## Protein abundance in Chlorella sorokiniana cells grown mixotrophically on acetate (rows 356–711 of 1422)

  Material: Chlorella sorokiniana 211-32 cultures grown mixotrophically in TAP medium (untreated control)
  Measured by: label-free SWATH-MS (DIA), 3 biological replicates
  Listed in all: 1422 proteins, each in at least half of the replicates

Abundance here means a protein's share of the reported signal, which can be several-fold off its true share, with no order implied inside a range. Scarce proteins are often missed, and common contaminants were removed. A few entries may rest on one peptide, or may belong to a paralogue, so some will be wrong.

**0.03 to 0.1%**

| gene | protein id | description |
| --- | --- | --- |
| C2E21_0021 | A0A2P6U422 | Serine hydroxymethyltransferase |
| C2E21_0059 | A0A2P6U5E8 | Glutamine--fructose-6-phosphate aminotransferase [isomerizing] 2 isoform B |
| C2E21_0178 | A0A2P6U5G5 | Isoleucyl-tRNA synthetase |
| C2E21_0201 | A0A2P6U4M5 | Putative cytosolic oligopeptidase A |
| C2E21_0205 | A0A2P6U562 | Developmentally-regulated G-3 |
| C2E21_0216 | A0A2P6U535 | Acetylglutamate kinase |
| C2E21_0237 | A0A2P6U3S9 | Pre-mRNA-processing-splicing factor 8 isoform B |
| C2E21_0287 | A0A2P6U4L2 | Polyadenylate binding |
| C2E21_0290 | A0A2P6U5C6 | HSP20-like chaperone |
| C2E21_0374 | A0A2P6U483 | Tryptophanase |
| C2E21_0391 | A0A2P6U548 | Eukaryotic translation initiation factor 4G |
| C2E21_0406 | A0A2P6U401 | Spore coat assembly domain |
| C2E21_0450 | A0A2P6U5H7 | DNA gyrase subunit A |
| C2E21_0498 | A0A2P6U5A5 | Arogenate dehydratase |
| C2E21_0572 | A0A2P6U5H8 | Photosystem II stability assembly factor chloroplastic |
| C2E21_0577 | A0A2P6U4C4 | Iron-sulfur cluster assembly |
| C2E21_0599 | A0A2P6U3R4 | Ribosomal protein |
| C2E21_0603 | A0A2P6U5J8 | Peptide chain release factor 1 |
| C2E21_0649 | A0A2P6U3I5 | Phosphoethanolamine N-methyltransferase 1-like |
| C2E21_0679 | A0A2P6U3T0 | Pyruvate dehydrogenase E1 component subunit mitochondrial isoform B |
| C2E21_0680 | A0A2P6U528 | Ribosome biogenesis brx1 |
| C2E21_0759 | A0A2P6U1M8 | Phosphomannomutase |
| C2E21_0885 | A0A2P6U3E3 | Ribosome-recycling chloroplastic |
| C2E21_0945 | A0A2P6U303 | Polysaccharide deacetylase |
| C2E21_1110 | A0A2P6U2U7 | Eukaryotic translation initiation factor 4E |
| C2E21_1115 | A0A2P6U1W2 | 5,10-methylenetetrahydrofolate reductase isoform A |
| C2E21_1142 | A0A2P6U345 | Glycerate dehydrogenase |
| C2E21_1146 | A0A2P6U2V8 | Alanine aminotransferase 2 |
| C2E21_1265 | A0A2P6U3F2 | 116 kDa U5 small nuclear ribonucleo component-like isoform B |
| C2E21_1316 | A0A2P6U3E9 | 2-isopropylmalate synthase |
| C2E21_1391 | A0A2P6TZW8 | Cystathionine gamma-synthase |
| C2E21_1396 | A0A2P6TZT5 | Histone acetyltransferase |
| C2E21_1397 | A0A2P6U146 | Chlorophyll a-b binding protein, chloroplastic |
| C2E21_1527 | A0A2P6TZV2 | Phospho-2-dehydro-3-deoxyheptonate aldolase |
| C2E21_1565 | A0A2P6U0G7 | Uncharacterized protein |
| C2E21_1576 | A0A2P6U121 | FACT complex subunit SSRP1 |
| C2E21_1614 | A0A2P6U101 | Serine/threonine-protein phosphatase |
| C2E21_1656 | A0A2P6U0B7 | Uridine 5-monophosphate synthase |
| C2E21_1907 | A0A2P6U178 | ACT domain-containing protein |
| C2E21_2030 | A0A2P6TXT9 | Citrate synthase |
| C2E21_2035 | A0A2P6TXZ3 | LysM domain-containing protein |
| C2E21_2056 | A0A2P6TYS4 | Outer envelope pore chloroplastic |
| C2E21_2283 | A0A2P6TY89 | Splicing factor 3B subunit 3-like |
| C2E21_2343 | A0A2P6TZ57 | Cullin-associated NEDD8-dissociated 1 isoform B |
| C2E21_2393 | A0A2P6TYX6 | Isoamylase chloroplastic |
| C2E21_2410 | A0A2P6TYS3 | FAD NAD(P)-binding domain-containing |
| C2E21_2421 | A0A2P6TYB8 | Mg-protoporphyrin IX chelatase |
| C2E21_2669 | A0A2P6TY94 | Chloroplast inner envelope translocon |
| C2E21_2714 | A0A2P6TVS0 | Coatomer subunit alpha-1 |
| C2E21_2730 | A0A2P6TVN8 | Endoplasmin-like protein |
| C2E21_2781 | A0A2P6TX61 | Amidophosphoribosyltransferase |
| C2E21_2811 | A0A2P6TWL5 | Isoleucine--tRNA cytoplasmic isoform A |
| C2E21_3003 | A0A2P6TVT6 | Nitrile-specifier 5-like |
| C2E21_3027 | A0A2P6TWY1 | Flagellar associated |
| C2E21_3066 | A0A2P6TVJ0 | Peroxiredoxin-chloroplastic |
| C2E21_3367 | A0A2P6TUQ5 | Sulfate adenylyltransferase |
| C2E21_3422 | A0A2P6TU19 | Asparagine--tRNA cytoplasmic 1 |
| C2E21_3438 | A0A2P6TUL8 | Alanine--glyoxylate aminotransferase 2-like protein mitochondrial |
| C2E21_3558 | A0A2P6TU85 | CDP-Ethanolamine:DAG ethanolamine phosphotransferase |
| C2E21_3640 | A0A2P6TUK8 | Eukaryotic translation initiation factor 3 subunit M |
| C2E21_3694 | A0A2P6TUY0 | Thylakoid lumenal kDa chloroplastic |
| C2E21_3704 | A0A2P6TV39 | Nucleosome chromatin assembly complex isoform B |
| C2E21_3837 | A0A2P6TTR0 | Aspartokinase |
| C2E21_3876 | A0A2P6TTK0 | Eukaryotic translation initiation factor 2 subunit gamma-like |
| C2E21_4028 | A0A2P6TSL0 | ATP synthase subunit mitochondrial |
| C2E21_4141 | A0A2P6TTR3 | Coatomer subunit gamma |
| C2E21_4328 | A0A2P6TTG2 | Succinate dehydrogenase [ubiquinone] iron-sulfur subunit, mitochondrial |
| C2E21_4336 | A0A2P6TSC1 | Flagellar associated |
| C2E21_4480 | A0A2P6TRT2 | LETM1 and EF-hand domain-containing anon-mitochondrial |
| C2E21_4499 | A0A2P6TQW6 | Flagellar associated |
| C2E21_4544 | A0A2P6TS38 | Uncharacterized protein |
| C2E21_4566 | A0A2P6TR56 | Protein translocase subunit SecA |
| C2E21_4587 | A0A2P6TRW2 | Ribulose-phosphate 3-chloroplastic |
| C2E21_4633 | A0A2P6TRW0 | Peptidylprolyl isomerase |
| C2E21_4936 | A0A2P6TPW1 | Bifunctional acetaldehyde-alcohol dehydrogenase |
| C2E21_5117 | A0A2P6TQ63 | Multifunctional fusion protein |
| C2E21_5500 | A0A2P6TP65 | Bifunctional aspartokinase homoserine dehydrogenase chloroplastic-like |
| C2E21_5504 | A0A2P6TNR8 | Glutathione S-transferase |
| C2E21_5557 | A0A2P6TP09 | 30S ribosomal chloroplastic |
| C2E21_5578 | A0A2P6TNZ8 | Aldo keto reductase |
| C2E21_5760 | A0A2P6TMX4 | Chlorophyll a-b binding protein, chloroplastic |
| C2E21_5844 | A0A2P6TMC5 | 40S ribosomal S14-2 |
| C2E21_5873 | A0A2P6TMG1 | Short chain dehydrogenase reductase superfamily |
| C2E21_5899 | A0A2P6TM20 | Dihydroorotase |
| C2E21_5900 | A0A2P6TM69 | Proliferating cell nuclear antigen |
| C2E21_5977 | A0A2P6TM17 | Uncharacterized protein |
| C2E21_6000 | A0A2P6TMT4 | Glutathione reductase |
| C2E21_6186 | A0A2P6TLB5 | Homoserine kinase |
| C2E21_6251 | A0A2P6TKQ4 | Methylmalonate-semialdehyde dehydrogenase |
| C2E21_6348 | A0A2P6TL56 | 60S ribosomal L8 |
| C2E21_6394 | A0A2P6TKV1 | 60S ribosomal L3 |
| C2E21_6485 | A0A2P6TLL2 | Copper target 1 |
| C2E21_6516 | A0A2P6TJP9 | Aspartate-semialdehyde dehydrogenase-like |
| C2E21_6698 | A0A2P6TJT8 | Carboxypeptidase Taq |
| C2E21_6758 | A0A2P6TJI1 | Ras-related Rab7 |
| C2E21_6779 | A0A2P6TKE8 | 60S ribosomal L32-1 |
| C2E21_6825 | A0A2P6TK93 | Eukaryotic translation initiation factor 3 subunit F |
| C2E21_6845 | A0A2P6TJZ5 | Alanine aminotransferase isoform B |
| C2E21_6939 | A0A2P6TJ15 | Putative phenylalanine--tRNA ligase beta subunit |
| C2E21_6957 | A0A2P6TJD2 | ATP-dependent zinc metalloprotease FTSH chloroplastic |
| C2E21_6985 | A0A2P6TJ57 | 60S ribosomal L22-2 |
| C2E21_7037 | A0A2P6TIZ6 | Serine arginine-rich splicing factor RS40-like isoform X1 isoform B |
| C2E21_7153 | A0A2P6TJE9 | CTP-phosphoethanolamine cytidylyltransferase isoform B |
| C2E21_7155 | A0A2P6TIU5 | Geranylgeranyl diphosphate synthase |
| C2E21_7194 | A0A2P6TIB0 | 60S acidic ribosomal P2 |
| C2E21_7274 | A0A2P6TIE5 | Carotene epsilon-chloroplastic isoform A |
| C2E21_7288 | A0A2P6TI33 | Inorganic pyrophosphatase isoform A |
| C2E21_7349 | A0A2P6THU6 | Far upstream element-binding 1-like isoform X1 |
| C2E21_7473 | A0A2P6TI90 | Glutathione peroxidase |
| C2E21_7512 | A0A2P6TGU4 | Thylakoid membrane |
| C2E21_7602 | A0A2P6TH84 | Putative NADH dehydrogenase [ubiquinone] 1 alpha subcomplex subunit mitochondrial |
| C2E21_7632 | A0A2P6THI2 | 2,3-bisphosphoglycerate-independent phosphoglycerate mutase |
| C2E21_7675 | A0A2P6THE4 | 26S proteasome non-ATPase regulatory subunit 2 homolog |
| C2E21_7793 | A0A2P6TGE4 | Acyl-thioesterase 1 |
| C2E21_7910 | A0A2P6TGH6 | Coatomer subunit delta-like isoform B |
| C2E21_7959 | A0A2P6TG08 | Thiosulfate 3-mercaptopyruvate sulfurtransferase mitochondrial isoform X2 |
| C2E21_7986 | A0A2P6TFZ9 | NADP-dependent malic enzyme |
| C2E21_8092 | A0A2P6TG26 | Degreening-related dee76 |
| C2E21_8211 | A0A2P6TEV1 | Sulfite reductase isoform A |
| C2E21_8588 | A0A2P6TDR0 | Nucleolar 56 |
| C2E21_8641 | A0A2P6TDZ5 | Cinnamyl alcohol dehydrogenase |
| C2E21_8690 | A0A2P6TE71 | Cysteine synthase |
| C2E21_8732 | A0A2P6TDH9 | Mitochondrial substrate carrier |
| C2E21_8776 | A0A2P6TDJ1 | NADPH-protochlorophyllide oxidoreductase |
| C2E21_8790 | A0A2P6TD77 | Threonine--tRNA chloroplastic mitochondrial 2 |
| C2E21_8794 | A0A2P6TDC0 | 4-hydroxy-tetrahydrodipicolinate synthase |
| C2E21_8813 | A0A2P6TDM3 | Branchpoint-bridging-like |
| C2E21_8876 | A0A2P6TDG0 | Ubiquitin-activating enzyme E1 2 isoform B |
| C2E21_8917 | A0A2P6TCU2 | Cullin family |
| C2E21_8942 | A0A2P6TCT5 | Ferredoxin component |
| C2E21_9090 | A0A2P6TCS5 | Histone H4 |
| C2E21_9155 | A0A2P6TC85 | Phosphoglucomutase |
| C2E21_9343 | A0A2P6TBP9 | Malate glyoxysomal-like |
| COQ6 | A0A2P6U2X0 | Ubiquinone biosynthesis monooxygenase COQ6, mitochondrial |

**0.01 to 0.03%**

| gene | accession | description |
| --- | --- | --- |
| C2E21_0078 | A0A2P6U4M4 | Integral membrane single C2 domain isoform B |
| C2E21_0129 | A0A2P6U3J4 | Peroxisomal fatty acid beta-oxidation multifunctional MFP2 |
| C2E21_0140 | A0A2P6U426 | Cell division chloroplastic isoform B |
| C2E21_0162 | A0A2P6U476 | Argininosuccinate lyase |
| C2E21_0226 | A0A2P6U3V3 | Ubiquitin carboxyl-terminal hydrolase 12-like |
| C2E21_0238 | A0A2P6U4Q6 | Succinate dehydrogenase subunit b560 |
| C2E21_0244 | A0A2P6U5I5 | Splicing factor 3A subunit 2 |
| C2E21_0270 | A0A2P6U4A3 | Large subunit GTPase 1-like protein |
| C2E21_0387 | A0A2P6U5N5 | Mitochondrial acidic |
| C2E21_0441 | A0A2P6U3P9 | AP-2 complex subunit alpha |
| C2E21_0458 | A0A2P6U4E0 | Chorismate synthase |
| C2E21_0546 | A0A2P6U494 | Tetratricopeptide-like helical |
| C2E21_0551 | A0A2P6U5M5 | MON2-like protein isoform X1 isoform A |
| C2E21_0554 | A0A2P6U3Z1 | 3-dehydroquinate chloroplastic |
| C2E21_0563 | A0A2P6U457 | TOC75-chloroplastic |
| C2E21_0594 | A0A2P6U5H5 | Dicarboxylate transporter chloroplastic |
| C2E21_0605 | A0A2P6U5A9 | CPD photolyase isoform B |
| C2E21_0634 | A0A2P6U538 | Proteasome subunit alpha type |
| C2E21_0635 | A0A2P6U5J9 | F1F0 ATP synthase gamma subunit |
| C2E21_0699 | A0A2P6U365 | Zn2+-binding dehydrogenase |
| C2E21_0750 | A0A2P6U3H6 | Elongation factor G, mitochondrial |
| C2E21_0763 | A0A2P6U281 | Nicotinate phosphoribosyltransferase |
| C2E21_0816 | A0A2P6U229 | Ubiquinone menaquinone biosynthesis methyltransferase |
| C2E21_0898 | A0A2P6U3J0 | Mannose-1-phosphate guanylyltransferase 1 isoform A |
| C2E21_0947 | A0A2P6U337 | Long chain acyl-synthetase 4 |
| C2E21_0989 | A0A2P6U1R9 | Farnesyl diphosphate synthase |
| C2E21_0997 | A0A2P6U2C6 | Thylakoid lumenal 19 kDa chloroplastic |
| C2E21_1073 | A0A2P6U2B6 | CYPRO4-like |
| C2E21_1081 | A0A2P6U2H0 | 14 kDa zinc-binding |
| C2E21_1180 | A0A2P6U211 | DEAD-box ATP-dependent RNA helicase 21 |
| C2E21_1266 | A0A2P6U2Y5 | Mago nashi-like protein |
| C2E21_1304 | A0A2P6U1Q4 | Charged multivesicular body 1-like |
| C2E21_1345 | A0A2P6U110 | Acyl-coenzyme A oxidase |
| C2E21_1348 | A0A2P6TZJ8 | Ribosome-recycling factor |
| C2E21_1363 | A0A2P6U1C5 | Pyruvate dehydrogenase E1 beta subunit |
| C2E21_1368 | A0A2P6U0B4 | Putative sucrose-phosphate synthase 3 isoform X1 |
| C2E21_1371 | A0A2P6U093 | Uncharacterized protein |
| C2E21_1380 | A0A2P6U016 | UDP-N-acetylglucosamine diphosphorylase 2-like isoform A |
| C2E21_1446 | A0A2P6U0F8 | Aminoacyl tRNA synthase complex-interacting multifunctional 1 |
| C2E21_1452 | A0A2P6TZP6 | Phosphoribosylaminoimidazole chloroplastic |
| C2E21_1455 | A0A2P6TZU4 | Transmembrane 9 superfamily member |
| C2E21_1762 | A0A2P6U067 | F-box SKIP16 |
| C2E21_1806 | A0A2P6TZH8 | Hydroxyacylglutathione hydrolase |
| C2E21_1814 | A0A2P6TZS2 | 50S ribosomal L9 |
| C2E21_1944 | A0A2P6TZZ6 | Calnexin-like protein 1-like |
| C2E21_1981 | A0A2P6TZQ7 | UMP-CMP kinase |
| C2E21_2008 | A0A2P6TZM3 | Rab family GTPase |
| C2E21_2052 | A0A2P6TYK1 | Eukaryotic translation initiation factor 3 subunit A |
| C2E21_2064 | A0A2P6TXQ0 | Hydrogenase assembly factor |
| C2E21_2065 | A0A2P6TY22 | Glutathionyl-hydroquinone reductase |
| C2E21_2154 | A0A2P6TYE5 | Molybdopterin adenylyltransferase |
| C2E21_2211 | A0A2P6TZ99 | UDP-glucose 6-dehydrogenase |
| C2E21_2223 | A0A2P6TZ06 | Putative plastid-lipid-associated chloroplastic isoform A |
| C2E21_2234 | A0A2P6TYT9 | 26S proteasome non-ATPase regulatory subunit 13 |
| C2E21_2272 | A0A2P6TZ72 | 26S proteasome regulatory ATPase RPT4 |
| C2E21_2411 | A0A2P6TZ63 | FAD NAD(P)-binding domain-containing |
| C2E21_2446 | A0A2P6TZC8 | CPYC type |
| C2E21_2464 | A0A2P6TYF2 | T-complex protein 1 subunit gamma |
| C2E21_2487 | A0A2P6TXK2 | Dehydroascorbate reductase |
| C2E21_2563 | A0A2P6TYE7 | Universal stress family isoform A |
| C2E21_2565 | A0A2P6TYN3 | Fructose-bisphosphate aldolase |
| C2E21_2596 | A0A2P6TZ56 | Cobalamin biosynthesis |
| C2E21_2698 | A0A2P6TWF5 | Succinate-semialdehyde dehydrogenase |
| C2E21_2717 | A0A2P6TVS1 | DNA damage-inducible 1 |
| C2E21_2721 | A0A2P6TVM9 | Response regulatory domain-containing protein |
| C2E21_2722 | A0A2P6TVL7 | Very-long-chain (3R)-3-hydroxyacyl-CoA dehydratase |
| C2E21_2738 | A0A2P6TW09 | Nucleoside diphosphate kinase |
| C2E21_2856 | A0A2P6TW32 | Eukaryotic peptide chain release factor subunit 1-3 |
| C2E21_2964 | A0A2P6TW76 | Acetyltransferase component of pyruvate dehydrogenase complex |
| C2E21_2989 | A0A2P6TW28 | Inositol-pentakisphosphate 2-kinase |
| C2E21_2998 | A0A2P6TWP4 | Beta-Ig-H3 fasciclin |
| C2E21_3024 | A0A2P6TVZ6 | COP9 signalosome complex subunit 7 isoform X2 |
| C2E21_3043 | A0A2P6TW26 | Aldo keto reductase family |
| C2E21_3061 | A0A2P6TWM7 | Glucose-6-phosphate isomerase |
| C2E21_3071 | A0A2P6TVU0 | Hydroxylamine reductase |
| C2E21_3120 | A0A2P6TX39 | Aminopeptidase family |
| C2E21_3189 | A0A2P6TVM6 | Serine threonine-kinase SRK2A-like |
| C2E21_3191 | A0A2P6TWZ9 | NAD(P) mitochondrial isoform B |
| C2E21_3210 | A0A2P6TVV7 | COP9 signalosome complex subunit 5b-like |
| C2E21_3215 | A0A2P6TW39 | Peptidylprolyl isomerase |
| C2E21_3266 | A0A2P6TWP3 | Imidazole glycerol phosphate synthase hisHF |
| C2E21_3269 | A0A2P6TWI5 | Peptidyl-prolyl cis-trans isomerase |
| C2E21_3364 | A0A2P6TU88 | Proline--tRNA cytoplasmic isoform B |
| C2E21_3371 | A0A2P6TUT1 | DNA recombination repair |
| C2E21_3393 | A0A2P6TUK0 | Sulfite mitochondrial |
| C2E21_3397 | A0A2P6TVA4 | 2-oxoglutarate mitochondrial-like isoform A |
| C2E21_3439 | A0A2P6TVD7 | Cysteine synthase |
| C2E21_3504 | A0A2P6TUV2 | Serine--tRNA ligase |
| C2E21_3515 | A0A2P6TV21 | Mitochondrial outer membrane porin 4 |
| C2E21_3549 | A0A2P6TV43 | Proteasome subunit beta |
| C2E21_3603 | A0A2P6TU35 | 26S proteasome regulatory subunit 4-like protein B |
| C2E21_3629 | A0A2P6TUA8 | ATP phosphoribosyltransferase |
| C2E21_3700 | A0A2P6TV63 | Thioredoxin |
| C2E21_3721 | A0A2P6TU52 | Coatomer subunit beta-1 isoform X1 |
| C2E21_3736 | A0A2P6TU66 | Gamma carbonic anhydrase mitochondrial |
| C2E21_3813 | A0A2P6TSM3 | Eukaryotic translation initiation factor 3 subunit H |
| C2E21_3814 | A0A2P6TS70 | U5 small nuclear ribonucleo 40 kDa |
| C2E21_3907 | A0A2P6TSY2 | Proteasome subunit alpha type |
| C2E21_3979 | A0A2P6TSD3 | ARM repeat-containing |
| C2E21_3986 | A0A2P6TS51 | Eukaryotic translation initiation factor 2 subunit alpha |
| C2E21_3999 | A0A2P6TSK5 | TIC chloroplastic |
| C2E21_4007 | A0A2P6TTS7 | Whirly transcription factor |
| C2E21_4020 | A0A2P6TTU9 | NADH-cytochrome b5 reductase |
| C2E21_4121 | A0A2P6TS63 | Chlorophyll a-b binding protein, chloroplastic |
| C2E21_4162 | A0A2P6TSF3 | Eukaryotic translation initiation factor 3 subunit G |
| C2E21_4210 | A0A2P6TTK6 | V-type proton ATPase subunit C |
| C2E21_4277 | A0A2P6TSK8 | Alanine and asparagine-rich |
| C2E21_4337 | A0A2P6TTA1 | Chloroplast envelope translocase family |
| C2E21_4378 | A0A2P6TSY3 | non-specific serine/threonine protein kinase |
| C2E21_4402 | A0A2P6TRS9 | WD repeat-containing 89-like protein |
| C2E21_4407 | A0A2P6TR34 | Ornithine chloroplastic |
| C2E21_4452 | A0A2P6TRC4 | 60S ribosomal protein L36 |
| C2E21_4469 | A0A2P6TRS5 | Valine--tRNA ligase isoform A |
| C2E21_4471 | A0A2P6TRI5 | Domain-containing |
| C2E21_4487 | A0A2P6TQQ8 | Splicing factor 3B subunit 1 |
| C2E21_4513 | A0A2P6TQZ8 | Outer envelope pore chloroplastic-like |
| C2E21_4608 | A0A2P6TRZ8 | Peptidylprolyl isomerase |
| C2E21_4620 | A0A2P6TQU2 | 1-(5-phosphoribosyl)-5-amino-4-imidazole-car boxylate carboxylase |
| C2E21_4687 | A0A2P6TQR7 | Glutamate 5-kinase |
| C2E21_4699 | A0A2P6TRI2 | 60S ribosomal export protein NMD3 |
| C2E21_4714 | A0A2P6TS22 | NADPH:quinone reductase |
| C2E21_4717 | A0A2P6TS57 | Putative 26S proteasome non-ATPase regulatory subunit 3 |
| C2E21_4789 | A0A2P6TQS2 | Putative nucleolar 5-2 |
| C2E21_4881 | A0A2P6TPG8 | Translin |
| C2E21_4896 | A0A2P6TQ31 | Carboxymethylenebutenolidase-like protein |
| C2E21_4985 | A0A2P6TQ30 | 50S ribosomal L10 |
| C2E21_5055 | A0A2P6TPP4 | Quinolinate chloroplastic |
| C2E21_5099 | A0A2P6TPV8 | Photosystem I reaction center subunit III |
| C2E21_5172 | A0A2P6TPG2 | Pyrroline-5-carboxylate reductase |
| C2E21_5185 | A0A2P6TQ14 | Chlorophyll a-b binding protein, chloroplastic |
| C2E21_5189 | A0A2P6TQ43 | Chaperone 1 |
| C2E21_5295 | A0A2P6TPN3 | 4-hydroxyphenylpyruvate dioxygenase |
| C2E21_5407 | A0A2P6TNI0 | Intracellular family |
| C2E21_5430 | A0A2P6TNX7 | Beta-Ig-H3 fasciclin |
| C2E21_5501 | A0A2P6TN97 | Chloroplast ATP synthase subunit delta |
| C2E21_5512 | A0A2P6TNU8 | FAD-linked oxidase |
| C2E21_5581 | A0A2P6TN67 | Serpin B isoform A |
| C2E21_5606 | A0A2P6TP98 | Ornithine aminotransferase |
| C2E21_5658 | A0A2P6TPC7 | ACB domain-containing protein |
| C2E21_5673 | A0A2P6TNF0 | 26S proteasome non-ATPase regulatory subunit 12 |
| C2E21_5696 | A0A2P6TNZ5 | Thylakoid lumenal kDa chloroplastic |
| C2E21_5764 | A0A2P6TMM9 | 26S protease regulatory subunit 8-like protein A |
| C2E21_5808 | A0A2P6TMN6 | Glycoside hydrolase family 9 |
| C2E21_5918 | A0A2P6TMZ2 | ER membrane complex subunit 4 |
| C2E21_5931 | A0A2P6TMG9 | GDP-L-fucose synthase 2 |
| C2E21_5963 | A0A2P6TN21 | 50S ribosomal L4 |
| C2E21_6094 | A0A2P6TMB7 | Arginine--tRNA chloroplastic mitochondrial-like isoform X2 isoform B |
| C2E21_6133 | A0A2P6TKU6 | DNA replication factor C complex subunit 5 |
| C2E21_6180 | A0A2P6TLF1 | Eukaryotic translation initiation factor 3 subunit I |
| C2E21_6199 | A0A2P6TKW3 | Plastid acyl-ACP desaturase |
| C2E21_6202 | A0A2P6TL85 | Aspartate carbamoyltransferase chloroplastic |
| C2E21_6247 | A0A2P6TLD9 | Thylakoid lumen |
| C2E21_6299 | A0A2P6TKN8 | Prolyl endopeptidase-like isoform B |
| C2E21_6352 | A0A2P6TLT4 | Zinc finger protein |
| C2E21_6375 | A0A2P6TLN3 | Carboxylic ester hydrolase |
| C2E21_6417 | A0A2P6TKT0 | Glucose-1-phosphate adenylyltransferase |
| C2E21_6429 | A0A2P6TLL5 | Protease Do-like chloroplastic |
| C2E21_6500 | A0A2P6TK87 | Glycosyltransferase family 5 |
| C2E21_6576 | A0A2P6TJR5 | Flagellar attachment zone 1-like |
| C2E21_6599 | A0A2P6TK46 | Gonidia-specific protein |
| C2E21_6631 | A0A2P6TJM0 | Lactoylglutathione lyase isoform X2 |
| C2E21_6667 | A0A2P6TJL2 | 3-phosphoshikimate 1-carboxyvinyltransferase |
| C2E21_6715 | A0A2P6TK20 | Nuclear transport factor 2 |
| C2E21_6736 | A0A2P6TJM3 | 30S ribosomal chloroplastic isoform X1 |
| C2E21_6809 | A0A2P6TKQ9 | Carotene isomerase |
| C2E21_6829 | A0A2P6TJU6 | Thioredoxin reductase |
| C2E21_6855 | A0A2P6TJS7 | 26S protease regulatory subunit 6A-like protein |
| C2E21_6918 | A0A2P6TIT8 | 20 kDa chloroplastic-like |
| C2E21_6954 | A0A2P6TJB2 | 2-dehydro-3-deoxyphosphooctonate aldolase 1 |
| C2E21_7003 | A0A2P6TJA3 | Triosephosphate isomerase |
| C2E21_7045 | A0A2P6TIJ0 | (2Fe-2S) ferredoxin |
| C2E21_7109 | A0A2P6TIQ6 | RuvB-like helicase |
| C2E21_7110 | A0A2P6TJ21 | Non-histone chromosomal 6 |
| C2E21_7112 | A0A2P6TJ52 | NADH dehydrogenase [ubiquinone] flavoprotein 1, mitochondrial |
| C2E21_7166 | A0A2P6TJ82 | PHD finger |
| C2E21_7184 | A0A2P6THQ1 | Mitochondrial cytochrome c oxidase subunit 13 kD |
| C2E21_7193 | A0A2P6THN9 | Glycerol-3-phosphate acyltransferase, chloroplastic |
| C2E21_7284 | A0A2P6THU9 | 50S ribosomal chloroplastic |
| C2E21_7286 | A0A2P6THY9 | Nucleoside-diphosphate sugar epimerase |
| C2E21_7343 | A0A2P6TI72 | Cysteinyl-tRNA synthetase isoform C |
| C2E21_7355 | A0A2P6THX4 | Universal stress A |
| C2E21_7383 | A0A2P6TI12 | Putative chloroplast RF65 |
| C2E21_7518 | A0A2P6TH61 | Peptidylprolyl isomerase |
| C2E21_7573 | A0A2P6TGX0 | Transcription factor 25 |
| C2E21_7587 | A0A2P6THE9 | Adenine nucleotide alpha hydrolase |
| C2E21_7680 | A0A2P6THG7 | CBS domain containing isoform A |
| C2E21_7738 | A0A2P6TGJ3 | Peroxiredoxin-mitochondrial |
| C2E21_7871 | A0A2P6TG66 | Rubredoxin-like domain-containing protein |
| C2E21_7999 | A0A2P6TFS3 | Major facilitator superfamily domain-containing 8 |
| C2E21_8031 | A0A2P6TG32 | Alpha-glucan water chloroplastic |
| C2E21_8060 | A0A2P6TFZ3 | LOV domain-containing |
| C2E21_8140 | A0A2P6TG17 | Domain-containing 4 |
| C2E21_8149 | A0A2P6TFJ5 | Putative phosphatase 2C 33 |
| C2E21_8261 | A0A2P6TF35 | Acetylornithine mitochondrial-like |
| C2E21_8297 | A0A2P6TF53 | Proteasome endopeptidase complex |
| C2E21_8328 | A0A2P6TFB0 | Zeta-carotene desaturase |
| C2E21_8427 | A0A2P6TER6 | Transmembrane Tmp21 |
| C2E21_8440 | A0A2P6TED9 | Uncharacterized protein |
| C2E21_8506 | A0A2P6TEL0 | Putative methionine--tRNA ligase |
| C2E21_8575 | A0A2P6TE46 | Proteasome subunit beta |
| C2E21_8583 | A0A2P6TE05 | Eukaryotic translation initiation factor 5 |
| C2E21_8674 | A0A2P6TDW1 | Cytidyltransferase-like domain-containing protein |
| C2E21_8714 | A0A2P6TDL1 | Beta-adaptin C |
| C2E21_8761 | A0A2P6TD80 | 40S ribosomal S29 |
| C2E21_8775 | A0A2P6TDB2 | Adenine phosphoribosyltransferase chloroplastic-like |
| C2E21_8778 | A0A2P6TDK1 | Serine threonine-phosphatase 2A 65 kDa regulatory subunit A beta isoform |
| C2E21_8807 | A0A2P6TDI8 | Serine/threonine-protein phosphatase |
| C2E21_8900 | A0A2P6TD37 | Eukaryotic translation initiation factor 3 subunit E |
| C2E21_8937 | A0A2P6TD38 | T-complex protein 1 subunit epsilon |
| C2E21_8982 | A0A2P6TD06 | Chloroplast ferredoxin |
| C2E21_9058 | A0A2P6TCF0 | Spliceosome nuclear pre-mRNA splicing factor |
| C2E21_9136 | A0A2P6TC42 | L-ascorbate peroxidase 6 |
| C2E21_9174 | A0A2P6TC07 | Histidine--tRNA chloroplastic mitochondrial |
| C2E21_9208 | A0A2P6TC56 | Ester cyclase |
| C2E21_9213 | A0A2P6TC44 | Photosystem I reaction center subunit XI |
| C2E21_9218 | A0A2P6TC14 | Proton pump |
| C2E21_9226 | A0A2P6TC29 | RCC2-like protein |
| C2E21_9261 | A0A2P6TBX2 | NADH dehydrogenase [ubiquinone] 1 alpha subcomplex subunit mitochondrial |
| C2E21_9312 | A0A2P6TBX3 | Universal stress family |
| C2E21_9346 | A0A2P6TBP7 | Cysteine ase RD21a-like |
| C2E21_9453 | A0A2P6TBA9 | Ubiquitin-conjugating enzyme E2 variant 1D |
| PFP-BETA | A0A2P6TR37 | Pyrophosphate--fructose 6-phosphate 1-phosphotransferase subunit beta |